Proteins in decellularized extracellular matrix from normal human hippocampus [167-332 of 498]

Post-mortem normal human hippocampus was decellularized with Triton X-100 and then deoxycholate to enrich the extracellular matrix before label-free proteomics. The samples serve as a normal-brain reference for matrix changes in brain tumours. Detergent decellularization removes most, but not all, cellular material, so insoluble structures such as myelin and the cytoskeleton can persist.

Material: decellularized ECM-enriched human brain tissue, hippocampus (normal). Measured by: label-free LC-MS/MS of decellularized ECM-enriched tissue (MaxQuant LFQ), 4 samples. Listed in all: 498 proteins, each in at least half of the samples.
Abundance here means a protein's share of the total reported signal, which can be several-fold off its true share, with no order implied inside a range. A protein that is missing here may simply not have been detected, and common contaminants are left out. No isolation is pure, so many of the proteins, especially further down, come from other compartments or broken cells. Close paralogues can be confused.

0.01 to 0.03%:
ACO2 (Aconitate hydratase, mitochondrial): annotated in: mitochondrion; ACTN4 (Alpha-actinin-4): annotated in: nucleus and cytoplasm; ALDH6A1 (Methylmalonate-semialdehyde/malonate-semialdehyde dehydrogenase [acylating], mitochondrial): annotated in: mitochondrion; ALDOA (Fructose-bisphosphate aldolase A): annotated in: cytoplasm and myofibril; ANXA1 (Annexin A1): annotated in: nucleus and cytoplasm; ANXA6 (Annexin A6): annotated in: cytoplasm and melanosome; AP2A1 (AP-2 complex subunit alpha-1): annotated in: cell membrane and membrane; AP2B1 (AP-2 complex subunit beta): annotated in: cell membrane and membrane; ARF1/ARF3 (ADP-ribosylation factor 1): annotated in: Golgi and synapse; ARHGAP1 (Rho GTPase-activating protein 1): annotated in: cytoplasm; ATL1 (Atlastin-1): annotated in: endoplasmic reticulum and Golgi; ATP1B1 (Sodium/potassium-transporting ATPase subunit beta-1): annotated in: cell membrane and apical cell membrane; ATP2B1 (Plasma membrane calcium-transporting ATPase 1): annotated in: cell membrane and basolateral cell membrane.
ATP5MF (ATP synthase F(0) complex subunit f, mitochondrial): annotated in: mitochondrion; ATP6V0A1 (V-type proton ATPase 116 kDa subunit a 1): annotated in: cytoplasmic vesicle and clathrin-coated vesicle membrane; ATP6V1A (V-type proton ATPase catalytic subunit A): annotated in: cytoplasm and cytosol; BGN (Biglycan): annotated in: secreted and extracellular space; C4A/C4B (Complement C4-A): annotated in: secreted and synapse; CAMK2G (Calcium/calmodulin-dependent protein kinase type II subunit gamma): annotated in: sarcoplasmic reticulum membrane; CAMKV (CaM kinase-like vesicle-associated protein): annotated in: cell membrane and cytoplasmic vesicle membrane; CCT4 (T-complex protein 1 subunit delta): annotated in: cytoplasm and melanosome; CKMT1A (Creatine kinase U-type, mitochondrial): annotated in: mitochondrion; CLIC4 (Chloride intracellular channel protein 4): annotated in: cytoplasm and cytoskeleton; CNDP2 (Cytosolic non-specific dipeptidase): annotated in: cytoplasm; CNTN1 (Contactin-1): annotated in: cell membrane; COL14A1 (Collagen alpha-1(XIV) chain): annotated in: secreted and extracellular space.
COL3A1 (Collagen alpha-1(III) chain): annotated in: secreted and extracellular space; COX4I1 (Cytochrome c oxidase subunit 4 isoform 1, mitochondrial): annotated in: mitochondrion; COX5A (Cytochrome c oxidase subunit 5A, mitochondrial): annotated in: mitochondrion; COX7A2 (Cytochrome c oxidase subunit 7A2, mitochondrial): annotated in: mitochondrion; CPNE6 (Copine-6): annotated in: cytoplasm and cell membrane; CRIP2 (Cysteine-rich protein 2); CRMP1 (Dihydropyrimidinase-related protein 1): annotated in: cytoplasm and cytoskeleton; CTNNB1 (Catenin beta-1): annotated in: cytoplasm and nucleus; CTNND1 (Catenin delta-1): annotated in: cell junction and adherens junction; DARS1 (Aspartate--tRNA ligase, cytoplasmic): annotated in: cytoplasm and cytosol; DCLK1 (Serine/threonine-protein kinase DCLK1); DCLK2 (Serine/threonine-protein kinase DCLK2): annotated in: cytoplasm and cytoskeleton; DDX39B (Spliceosome RNA helicase DDX39B): annotated in: nucleus and cytoplasm.
DDX3X (ATP-dependent RNA helicase DDX3X): annotated in: cell membrane and nucleus; DSTN (Destrin); EHD3/EHD1 (EH domain-containing protein 3): annotated in: recycling endosome membrane and cell membrane; EIF4A2 (Eukaryotic initiation factor 4A-II); EIF4H (Eukaryotic translation initiation factor 4H): annotated in: cytoplasm and perinuclear region; ELN (Elastin): annotated in: secreted and extracellular space; ENO1 (Alpha-enolase): annotated in: cytoplasm and cell membrane; EPB41L1 (Band 4.1-like protein 1): annotated in: cytoplasm and cytoskeleton; EPB41L2 (Band 4.1-like protein 2): annotated in: cytoplasm and cytoskeleton; EPDR1 (Mammalian ependymin-related protein 1): annotated in: lysosome and secreted; ESYT1 (Extended synaptotagmin-1): annotated in: endoplasmic reticulum and cell membrane; FASN (Fatty acid synthase): annotated in: cytoplasm and melanosome; FBXO2 (F-box only protein 2): annotated in: cytoplasm and microsome membrane.
FTL (Ferritin light chain): annotated in: cytoplasmic vesicle and autophagosome; FUS (RNA-binding protein FUS): annotated in: nucleus; GNA11 (Guanine nucleotide-binding protein subunit alpha-11): annotated in: cell membrane and cytoplasm; GNAS (Guanine nucleotide-binding protein G(s) subunit alpha isoforms short): annotated in: cell membrane; GNB1 (Guanine nucleotide-binding protein G(I)/G(S)/G(T) subunit beta-1); GOT2 (Aspartate aminotransferase, mitochondrial): annotated in: mitochondrion and cell membrane; GPM6A (Neuronal membrane glycoprotein M6-a): annotated in: cell membrane and cell projection; H1-0 (Histone H1.0): annotated in: nucleus and chromosome; HACD3 (Very-long-chain (3R)-3-hydroxyacyl-CoA dehydratase 3): annotated in: endoplasmic reticulum; HNRNPA0 (Heterogeneous nuclear ribonucleoprotein A0): annotated in: nucleus; HNRNPC/HNRNPCL4/HNRNPCL1/… (Heterogeneous nuclear ribonucleoproteins C1/C2): annotated in: nucleus; HNRNPDL (Heterogeneous nuclear ribonucleoprotein D-like): annotated in: nucleus and cytoplasm; HNRNPH3 (Heterogeneous nuclear ribonucleoprotein H3): annotated in: nucleus.
HNRNPM (Heterogeneous nuclear ribonucleoprotein M): annotated in: nucleus and nucleolus; HNRNPR (Heterogeneous nuclear ribonucleoprotein R): annotated in: nucleus and microsome; HSP90AA1 (Heat shock protein HSP 90-alpha): annotated in: nucleus and cytoplasm; HSPA12B (Heat shock 70 kDa protein 12B); HSPA1B/HSPA1A (Heat shock 70 kDa protein 1B): annotated in: cytoplasm and cytoskeleton; IDH3A (Isocitrate dehydrogenase [NAD] subunit alpha, mitochondrial): annotated in: mitochondrion; IDH3G (Isocitrate dehydrogenase [NAD] subunit gamma, mitochondrial): annotated in: mitochondrion; LAMA1 (Laminin subunit alpha-1): annotated in: secreted and extracellular space; LAMC3 (Laminin subunit gamma-3): annotated in: secreted and extracellular space; LDHA (L-lactate dehydrogenase A chain): annotated in: cytoplasm; LMNA (Prelamin-A/C): annotated in: nucleus and nucleoplasm; MAOB (Amine oxidase [flavin-containing] B): annotated in: mitochondrion; MAPK1 (Mitogen-activated protein kinase 1): annotated in: cytoplasm and cytoskeleton.
MAPRE2 (Microtubule-associated protein RP/EB family member 2): annotated in: cytoplasm and cytoskeleton; MATR3 (Matrin-3): annotated in: nucleus; MGST3 (Glutathione S-transferase 3, mitochondrial): annotated in: mitochondrion; MSN (Moesin): annotated in: cell membrane and cytoplasm; MYL6 (Myosin light polypeptide 6); MYO5A (Unconventional myosin-Va); NAPB (Beta-soluble NSF attachment protein): annotated in: membrane; NDUFA10 (NADH dehydrogenase [ubiquinone] 1 alpha subcomplex subunit 10, mitochondrial): annotated in: mitochondrion; NDUFS1 (NADH-ubiquinone oxidoreductase 75 kDa subunit, mitochondrial): annotated in: mitochondrion; NUMA1 (Nuclear mitotic apparatus protein 1): annotated in: nucleus and nucleoplasm; OTUB1 (Ubiquitin thioesterase OTUB1): annotated in: cytoplasm; PAFAH1B1 (Platelet-activating factor acetylhydrolase IB subunit beta): annotated in: cytoplasm and cytoskeleton; PGAM1 (Phosphoglycerate mutase 1).
PHB1 (Prohibitin 1): annotated in: mitochondrion and nucleus; PPIA (Peptidyl-prolyl cis-trans isomerase A): annotated in: cytoplasm and secreted; PPP1CB/PPP1CC/PPP1CA (Serine/threonine-protein phosphatase PP1-beta catalytic subunit): annotated in: cytoplasm and nucleus; PRDX1 (Peroxiredoxin-1): annotated in: cytoplasm and melanosome; PRDX2 (Peroxiredoxin-2): annotated in: cytoplasm; PTGES3 (Prostaglandin E synthase 3): annotated in: cytoplasm; PURA (Transcriptional activator protein Pur-alpha): annotated in: nucleus; RAN (GTP-binding nuclear protein Ran): annotated in: nucleus and cytoplasm; RAP1B/RAP1BL/RAP1A (Ras-related protein Rap-1b): annotated in: cell membrane and cytoplasm; RNH1 (Ribonuclease inhibitor): annotated in: cytoplasm and nucleus; RPL13 (Large ribosomal subunit protein eL13): annotated in: cytoplasm; RPL27A (Large ribosomal subunit protein uL15): annotated in: cytoplasm; RPL4 (Large ribosomal subunit protein uL4): annotated in: cytoplasm.
RPL6 (Large ribosomal subunit protein eL6): annotated in: cytoplasm and cytosol; RPL7 (Large ribosomal subunit protein uL30): annotated in: cytoplasm; RPL7A (Large ribosomal subunit protein eL8): annotated in: cytoplasm; RPS9 (Small ribosomal subunit protein uS4): annotated in: cytoplasm and nucleus; RPSA (Small ribosomal subunit protein uS2): annotated in: cell membrane and cytoplasm; RUFY3 (Protein RUFY3): annotated in: cytoplasm and endomembrane system; SAMHD1 (Deoxynucleoside triphosphate triphosphohydrolase SAMHD1): annotated in: nucleus and chromosome; SEPTIN2 (Septin-2): annotated in: cytoplasm and cytoskeleton; SFPQ (Splicing factor, proline- and glutamine-rich): annotated in: nucleus and cytoplasm; SH3GL2 (Endophilin-A1): annotated in: cytoplasm and membrane; SLC1A2 (Excitatory amino acid transporter 2): annotated in: cell membrane; SLC1A3 (Excitatory amino acid transporter 1): annotated in: cell membrane; SLC25A12 (Electrogenic aspartate/glutamate antiporter SLC25A12, mitochondrial): annotated in: mitochondrion.
SLC25A5 (ADP/ATP translocase 2): annotated in: mitochondrion and membrane; SLC2A1 (Solute carrier family 2, facilitated glucose transporter member 1): annotated in: cell membrane and melanosome; SLC44A1 (Choline transporter-like protein 1): annotated in: cell membrane and mitochondrion; SNAP25 (Synaptosomal-associated protein 25): annotated in: cytoplasm and perinuclear region; SRSF1 (Serine/arginine-rich splicing factor 1): annotated in: cytoplasm and nucleus; SRSF7 (Serine/arginine-rich splicing factor 7): annotated in: nucleus and cytoplasm; STOM (Stomatin): annotated in: cell membrane and cytoplasm; SUCLA2 (Succinate--CoA ligase [ADP-forming] subunit beta, mitochondrial): annotated in: mitochondrion; SYNJ1 (Synaptojanin-1): annotated in: cytoplasm and perinuclear region; THY1 (Thy-1 membrane glycoprotein): annotated in: cell membrane; TIMP3 (Metalloproteinase inhibitor 3): annotated in: secreted and extracellular space; TJP1 (Tight junction protein 1): annotated in: cell membrane and cell junction; TKT (Transketolase).
TMT1A (Thiol S-methyltransferase TMT1A): annotated in: lipid droplet and endoplasmic reticulum; TNC (Tenascin): annotated in: secreted and extracellular space; TNR (Tenascin-R): annotated in: secreted and extracellular space; TNS2 (Tensin-2): annotated in: cell junction and focal adhesion; TNXB (Tenascin-X): annotated in: secreted and extracellular space; TPPP (Tubulin polymerization-promoting protein): annotated in: Golgi and cytoplasm; TRIM28 (Transcription intermediary factor 1-beta): annotated in: nucleus; TUBB6 (Tubulin beta-6 chain): annotated in: cytoplasm and cytoskeleton; UCHL1 (Ubiquitin carboxyl-terminal hydrolase isozyme L1): annotated in: cytoplasm and endoplasmic reticulum; UQCRC1 (Cytochrome b-c1 complex subunit 1, mitochondrial): annotated in: mitochondrion; UQCRC2 (Cytochrome b-c1 complex subunit 2, mitochondrial): annotated in: mitochondrion; UTRN (Utrophin): annotated in: postsynaptic cell membrane and cytoplasm; VCAN (Versican core protein): annotated in: secreted and extracellular space.
VPS35 (Vacuolar protein sorting-associated protein 35): annotated in: cytoplasm and membrane; VWA1 (von Willebrand factor A domain-containing protein 1): annotated in: secreted and extracellular space; YWHAH (14-3-3 protein eta).

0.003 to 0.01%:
AHCYL1/AHCYL2 (S-adenosylhomocysteine hydrolase-like protein 1): annotated in: endoplasmic reticulum and cytoplasm; COPG1 (Coatomer subunit gamma-1): annotated in: cytoplasm and Golgi; DNM3 (Dynamin-3): annotated in: cytoplasm and cytoskeleton; FBLN1 (Fibulin-1): annotated in: secreted and extracellular space; GSTM3 (Glutathione S-transferase Mu 3): annotated in: cytoplasm; IGHG1 (Immunoglobulin heavy constant gamma 1): annotated in: secreted and cell membrane; NCDN (Neurochondrin): annotated in: cytoplasm and cytosol; PDIA3 (Protein disulfide-isomerase A3): annotated in: endoplasmic reticulum and melanosome; PHB2 (Prohibitin-2): annotated in: mitochondrion and cytoplasm; PRDX5 (Peroxiredoxin-5, mitochondrial): annotated in: mitochondrion and cytoplasm; PRKCB (Protein kinase C beta type): annotated in: cytoplasm and nucleus; RAB2A/RAB2B (Ras-related protein Rab-2A): annotated in: endoplasmic reticulum and melanosome.
RPL14 (Large ribosomal subunit protein eL14): annotated in: cytoplasm; RPN1 (Dolichyl-diphosphooligosaccharide--protein glycosyltransferase subunit 1): annotated in: endoplasmic reticulum and melanosome; RPS16 (Small ribosomal subunit protein uS9): annotated in: cytoplasm and nucleus; SERPINH1 (Serpin H1): annotated in: endoplasmic reticulum; SORBS1 (Sorbin and SH3 domain-containing protein 1): annotated in: cell junction and adherens junction; STAT3 (Signal transducer and activator of transcription 3): annotated in: cytoplasm and nucleus; TCP1 (T-complex protein 1 subunit alpha): annotated in: cytoplasm and cytosol; TMEM43 (Transmembrane protein 43): annotated in: endoplasmic reticulum and nucleus.